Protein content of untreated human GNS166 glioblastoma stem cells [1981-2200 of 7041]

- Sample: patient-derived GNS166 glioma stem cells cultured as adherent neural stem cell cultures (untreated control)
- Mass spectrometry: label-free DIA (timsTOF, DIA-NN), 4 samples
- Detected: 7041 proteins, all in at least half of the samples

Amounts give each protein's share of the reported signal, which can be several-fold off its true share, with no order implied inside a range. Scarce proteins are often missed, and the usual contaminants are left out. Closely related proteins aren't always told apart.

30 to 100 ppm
- AAK1 (AP2-associated protein kinase 1) [Q2M2I8]
- ABHD10 (Palmitoyl-protein thioesterase ABHD10, mitochondrial) [Q9NUJ1]
- ABI1 (Abl interactor 1) [Q8IZP0]
- ADI1 (Acireductone dioxygenase) [Q9BV57]
- ADISSP (Adipose-secreted signaling protein) [Q9GZN8]
- ADNP (Activity-dependent neuroprotector homeobox protein) [Q9H2P0]
- AHCTF1 (Protein ELYS) [Q8WYP5]
- ALG1 (Chitobiosyldiphosphodolichol beta-mannosyltransferase) [Q9BT22]
- ANKRD17 (Ankyrin repeat domain-containing protein 17) [O75179]
- ANXA4 (Annexin A4) [P09525]
- ARFIP1 (Arfaptin-1) [P53367]
- ARHGAP18 (Rho GTPase-activating protein 18) [Q8N392]
- ARL6IP6 (ADP-ribosylation factor-like protein 6-interacting protein 6) [Q8N6S5]
- ATP13A2 (Polyamine-transporting ATPase 13A2) [Q9NQ11]
- ATP2B1 (Plasma membrane calcium-transporting ATPase 1) [P20020]
- ATP5PD (ATP synthase peripheral stalk subunit d, mitochondrial) [O75947]
- ATP6V0A2 (V-type proton ATPase 116 kDa subunit a 2) [Q9Y487]
- BAG3 (BAG family molecular chaperone regulator 3) [O95817]
- BCAM (Basal cell adhesion molecule) [P50895]
- BLVRB (Flavin reductase (NADPH)) [P30043]
- BRAT1 (Integrator complex assembly factor BRAT1) [Q6PJG6]
- BROX (BRO1 domain-containing protein BROX) [Q5VW32]
- C2CD2 (C2 domain-containing protein 2) [Q9Y426]
- CAMK2G (Calcium/calmodulin-dependent protein kinase type II subunit gamma) [Q13555]
- CASP7 (Caspase-7) [P55210]
- CAVIN3 (Caveolae-associated protein 3) [Q969G5]
- CC2D1A (Coiled-coil and C2 domain-containing protein 1A) [Q6P1N0]
- CERT1 (Ceramide transfer protein) [Q9Y5P4]
- CHCHD3 (MICOS complex subunit MIC19) [Q9NX63]
- CHERP (Calcium homeostasis endoplasmic reticulum protein) [Q8IWX8]
- CLPB (Mitochondrial disaggregase) [Q9H078]
- CNOT9 (CCR4-NOT transcription complex subunit 9) [Q92600]
- COL14A1 (Collagen alpha-1(XIV) chain) [Q05707]
- COPS3 (COP9 signalosome complex subunit 3) [Q9UNS2]
- COPS7A (COP9 signalosome complex subunit 7a) [Q9UBW8]
- COPS8 (COP9 signalosome complex subunit 8) [Q99627]
- CPD (Carboxypeptidase D) [O75976]
- CPSF7 (Cleavage and polyadenylation specificity factor subunit 7) [Q8N684]
- CSK (Tyrosine-protein kinase CSK) [P41240]
- DAPK1 (Death-associated protein kinase 1) [P53355]
- DCUN1D1 (DCN1-like protein 1) [Q96GG9]
- DDX24 (ATP-dependent RNA helicase DDX24) [Q9GZR7]
- DDX47 (Probable ATP-dependent RNA helicase DDX47) [Q9H0S4]
- DDX54 (ATP-dependent RNA helicase DDX54) [Q8TDD1]
- DIS3 (Exosome complex exonuclease RRP44) [Q9Y2L1]
- DR1 (Protein Dr1) [Q01658]
- DYM (Dymeclin) [Q7RTS9]
- DYNC1I2 (Cytoplasmic dynein 1 intermediate chain 2) [Q13409]
- EBNA1BP2 (Probable rRNA-processing protein EBP2) [Q99848]
- ECH1 (Delta(3,5)-Delta(2,4)-dienoyl-CoA isomerase, mitochondrial) [Q13011]
- EIF2B4 (Translation initiation factor eIF2B subunit delta) [Q9UI10]
- EIF2D (Eukaryotic translation initiation factor 2D) [P41214]
- EIF4B (Eukaryotic translation initiation factor 4B) [P23588]
- ELOC (Elongin-C) [Q15369]
- ELP1 (Elongator complex protein 1) [O95163]
- EML4 (Echinoderm microtubule-associated protein-like 4) [Q9HC35]
- ERGIC1 (Endoplasmic reticulum-Golgi intermediate compartment protein 1) [Q969X5]
- FAM120C (Constitutive coactivator of PPAR-gamma-like protein 2) [Q9NX05]
- FANCI (Fanconi anemia group I protein) [Q9NVI1]
- FSTL1 (Follistatin-related protein 1) [Q12841]
- GATAD2B (Transcriptional repressor p66-beta) [Q8WXI9]
- GK (Glycerol kinase) [P32189]
- GMPR2 (GMP reductase 2) [Q9P2T1]
- GNB4 (Guanine nucleotide-binding protein subunit beta-4) [Q9HAV0]
- GNG10 (Guanine nucleotide-binding protein G(I)/G(S)/G(O) subunit gamma-10) [P50151]
- GNL2 (Nucleolar GTP-binding protein 2) [Q13823]
- GRB2 (Growth factor receptor-bound protein 2) [P62993]
- GRPEL1 (GrpE protein homolog 1, mitochondrial) [Q9HAV7]
- GRSF1 (G-rich sequence factor 1) [Q12849]
- GTF2F1 (General transcription factor IIF subunit 1) [P35269]
- GTPBP1 (GTP-binding protein 1) [O00178]
- HBS1L (HBS1-like protein) [Q9Y450]
- HDGF (Hepatoma-derived growth factor) [P51858]
- HDHD2 (Haloacid dehalogenase-like hydrolase domain-containing protein 2) [Q9H0R4]
- HELLS (Lymphoid-specific helicase) [Q9NRZ9]
- HLTF (Helicase-like transcription factor) [Q14527]
- HTATSF1 (17S U2 SnRNP complex component HTATSF1) [O43719]
- IFI16 (Gamma-interferon-inducible protein 16) [Q16666]
- IPO4 (Importin-4) [Q8TEX9]
- ITCH (E3 ubiquitin-protein ligase Itchy homolog) [Q96J02]
- ITGB5 (Integrin beta-5) [P18084]
- JADE1 (Protein Jade-1) [Q6IE81]
- KIFC1 (Kinesin-like protein KIFC1) [Q9BW19]
- LAMB1 (Laminin subunit beta-1) [P07942]
- LANCL1 (Glutathione S-transferase LANCL1) [O43813]
- LARP4 (La-related protein 4) [Q71RC2]
- LCMT1 (Leucine carboxyl methyltransferase 1) [Q9UIC8]
- LLPH (Protein LLP homolog) [Q9BRT6]
- MAP1LC3B2/MAP1LC3B (Microtubule-associated protein 1 light chain 3 beta 2) [A6NCE7]
- MCAM (Cell surface glycoprotein MUC18) [P43121]
- MDC1 (Mediator of DNA damage checkpoint protein 1) [Q14676]
- MESD (LRP chaperone MESD) [Q14696]
- MOB1B/MOB1A (MOB kinase activator 1B) [Q7L9L4]
- MOV10 (Helicase MOV-10) [Q9HCE1]
- MRPL14 (Large ribosomal subunit protein uL14m) [Q6P1L8]
- MRPL33 (Large ribosomal subunit protein bL33m) [O75394]
- MRPS15 (Small ribosomal subunit protein uS15m) [P82914]
- MRPS2 (Small ribosomal subunit protein uS2m) [Q9Y399]
- MRPS22 (Small ribosomal subunit protein mS22) [P82650]
- MRPS25 (Small ribosomal subunit protein mS25) [P82663]
- MRPS9 (Small ribosomal subunit protein uS9m) [P82933]
- MTAP (S-methyl-5'-thioadenosine phosphorylase) [Q13126]
- MVD (Diphosphomevalonate decarboxylase) [P53602]
- MYDGF (Myeloid-derived growth factor) [Q969H8]
- MYO6 (Unconventional myosin-VI) [Q9UM54]
- NDUFA12 (NADH dehydrogenase [ubiquinone] 1 alpha subcomplex subunit 12) [Q9UI09]
- NDUFA8 (NADH dehydrogenase [ubiquinone] 1 alpha subcomplex subunit 8) [P51970]
- NDUFB4 (NADH dehydrogenase [ubiquinone] 1 beta subcomplex subunit 4) [O95168]
- NEK6 (Serine/threonine-protein kinase Nek6) [Q9HC98]
- NELFA (Negative elongation factor A) [Q9H3P2]
- NEU1 (Sialidase-1) [Q99519]
- NIBAN1 (Protein Niban 1) [Q9BZQ8]
- NIPSNAP2 (Protein NipSnap homolog 2) [O75323]
- NIT2 (Omega-amidase NIT2) [Q9NQR4]
- NME2P1 (Putative nucleoside diphosphate kinase) [O60361]
- NOC4L (Nucleolar complex protein 4 homolog) [Q9BVI4]
- NOL7 (U3 small nucleolar RNA-associated protein NOL7) [Q9UMY1]
- NRBP1 (Nuclear receptor-binding protein) [Q9UHY1]
- NRM (Nurim) [Q8IXM6]
- NUP133 (Nuclear pore complex protein Nup133) [Q8WUM0]
- NUP88 (Nuclear pore complex protein Nup88) [Q99567]
- NUP98 (Nuclear pore complex protein Nup98-Nup96) [P52948]
- OCRL (Inositol polyphosphate 5-phosphatase OCRL) [Q01968]
- OGFR (Opioid growth factor receptor) [Q9NZT2]
- OSBPL8 (Oxysterol-binding protein-related protein 8) [Q9BZF1]
- PACSIN3 (Protein kinase C and casein kinase substrate in neurons protein 3) [Q9UKS6]
- PC (Pyruvate carboxylase, mitochondrial) [P11498]
- PCMT1 (Protein-L-isoaspartate(D-aspartate) O-methyltransferase) [P22061]
- PCYT2 (Ethanolamine-phosphate cytidylyltransferase) [Q99447]
- PDCD5 (Programmed cell death protein 5) [O14737]
- PDLIM1 (PDZ and LIM domain protein 1) [O00151]
- PELO (Protein pelota homolog) [Q9BRX2]
- PFAS (Phosphoribosylformylglycinamidine synthase) [O15067]
- PGM2L1 (Glucose 1,6-bisphosphate synthase) [Q6PCE3]
- PI4KB (Phosphatidylinositol 4-kinase beta) [Q9UBF8]
- PKN1 (Serine/threonine-protein kinase N1) [Q16512]
- PLCD1 (1-phosphatidylinositol 4,5-bisphosphate phosphodiesterase delta-1) [P51178]
- PMVK (Phosphomevalonate kinase) [Q15126]
- POLR1C (DNA-directed RNA polymerases I and III subunit RPAC1) [O15160]
- PPID (Peptidyl-prolyl cis-trans isomerase D) [Q08752]
- PPIH (Peptidyl-prolyl cis-trans isomerase H) [O43447]
- PPP1R12A (Protein phosphatase 1 regulatory subunit 12A) [O14974]
- PPP4C (Serine/threonine-protein phosphatase 4 catalytic subunit) [P60510]
- PQBP1 (Polyglutamine-binding protein 1) [O60828]
- PRKAA2 (5'-AMP-activated protein kinase catalytic subunit alpha-2) [P54646]
- PRKRA (Interferon-inducible double-stranded RNA-dependent protein kinase activator A) [O75569]
- PRPF3 (U4/U6 small nuclear ribonucleoprotein Prp3) [O43395]
- PRRC2A (Protein PRRC2A) [P48634]
- PSMB8 (Proteasome subunit beta type-8) [P28062]
- PSMG1 (Proteasome assembly chaperone 1) [O95456]
- PTBP3 (Polypyrimidine tract-binding protein 3) [O95758]
- PTK2 (Focal adhesion kinase 1) [Q05397]
- PUS1 (Pseudouridylate synthase 1 homolog) [Q9Y606]
- PYCR1 (Pyrroline-5-carboxylate reductase 1, mitochondrial) [P32322]
- R3HCC1 (R3H and coiled-coil domain-containing protein 1) [Q9Y3T6]
- RACGAP1 (Rac GTPase-activating protein 1) [Q9H0H5]
- RANBP9 (Ran-binding protein 9) [Q96S59]
- RAP1GDS1 (Rap1 GTPase-GDP dissociation stimulator 1) [P52306]
- RASA1 (Ras GTPase-activating protein 1) [P20936]
- RBBP9 (Serine hydrolase RBBP9) [O75884]
- RBM25 (RNA-binding protein 25) [P49756]
- RBM4 (RNA-binding protein 4) [Q9BWF3]
- RFC2 (Replication factor C subunit 2) [P35250]
- RHOG (Rho-related GTP-binding protein RhoG) [P84095]
- RMC1 (Regulator of MON1-CCZ1 complex) [Q96DM3]
- RNGTT (mRNA-capping enzyme) [O60942]
- RPS27L (Ribosomal protein eS27-like) [Q71UM5]
- RPTOR (Regulatory-associated protein of mTOR) [Q8N122]
- RRP7A (Ribosomal RNA-processing protein 7 homolog A) [Q9Y3A4]
- RRP9 (U3 small nucleolar RNA-interacting protein 2) [O43818]
- RSL24D1 (Probable ribosome biogenesis protein RLP24) [Q9UHA3]
- RTCA (RNA 3'-terminal phosphate cyclase) [O00442]
- SAE1 (SUMO-activating enzyme subunit 1) [Q9UBE0]
- SARM1 (NAD(+) hydrolase SARM1) [Q6SZW1]
- SDC1 (Syndecan-1) [P18827]
- SEC13 (Protein SEC13 homolog) [P55735]
- SEH1L (Nucleoporin SEH1) [Q96EE3]
- SF3A3 (Splicing factor 3A subunit 3) [Q12874]
- SGPL1 (Sphingosine-1-phosphate lyase 1) [O95470]
- SGSH (N-sulphoglucosamine sulphohydrolase) [P51688]
- SKIC2 (Superkiller complex protein 2) [Q15477]
- SKIC3 (Superkiller complex protein 3) [Q6PGP7]
- SLC27A3 (Long-chain fatty acid transport protein 3) [Q5K4L6]
- SLIRP (SRA stem-loop-interacting RNA-binding protein, mitochondrial) [Q9GZT3]
- SMPD4 (Sphingomyelin phosphodiesterase 4) [Q9NXE4]
- SORT1 (Sortilin) [Q99523]
- SPAG9 (C-Jun-amino-terminal kinase-interacting protein 4) [O60271]
- SRRM1 (Serine/arginine repetitive matrix protein 1) [Q8IYB3]
- STX7 (Syntaxin-7) [O15400]
- SUN2 (SUN domain-containing protein 2) [Q9UH99]
- SUPT5H (Transcription elongation factor SPT5) [O00267]
- SYNE2 (Nesprin-2) [Q8WXH0]
- TBCA (Tubulin-specific chaperone A) [O75347]
- TBCD (Tubulin-specific chaperone D) [Q9BTW9]
- TCAF1 (TRPM8 channel-associated factor 1) [Q9Y4C2]
- TCEA1 (Transcription elongation factor A protein 1) [P23193]
- TEX264 (Testis-expressed protein 264) [Q9Y6I9]
- THAP11 (THAP domain-containing protein 11) [Q96EK4]
- THUMPD3 (tRNA (guanine(6)-N(2))-methyltransferase THUMP3) [Q9BV44]
- TOR3A (Torsin-3A) [Q9H497]
- TRAM1 (Translocating chain-associated membrane protein 1) [Q15629]
- TRIM24 (Transcription intermediary factor 1-alpha) [O15164]
- TSEN34 (tRNA-splicing endonuclease subunit Sen34) [Q9BSV6]
- TSG101 (Tumor susceptibility gene 101 protein) [Q99816]
- TTC39C (Tetratricopeptide repeat protein 39C) [Q8N584]
- TUBGCP3 (Gamma-tubulin complex component 3) [Q96CW5]
- UBE4B (Ubiquitin conjugation factor E4 B) [O95155]
- UBR7 (Putative E3 ubiquitin-protein ligase UBR7) [Q8N806]
- UFC1 (Ubiquitin-fold modifier-conjugating enzyme 1) [Q9Y3C8]
- UFL1 (E3 UFM1-protein ligase 1) [O94874]
- URI1 (Unconventional prefoldin RPB5 interactor 1) [O94763]
- USP11 (Ubiquitin carboxyl-terminal hydrolase 11) [P51784]
- UTP18 (U3 small nucleolar RNA-associated protein 18 homolog) [Q9Y5J1]
- VPS13A (Intermembrane lipid transfer protein VPS13A) [Q96RL7]
- VPS4A (Vacuolar protein sorting-associated protein 4A) [Q9UN37]
- WDR4 (tRNA (guanine-N(7)-)-methyltransferase non-catalytic subunit WDR4) [P57081]
- WDR76 (WD repeat-containing protein 76) [Q9H967]
- WFS1 (Wolframin) [O76024]
- WRNIP1 (ATPase WRNIP1) [Q96S55]
- ZNF768 (Zinc finger protein 768) [Q9H5H4]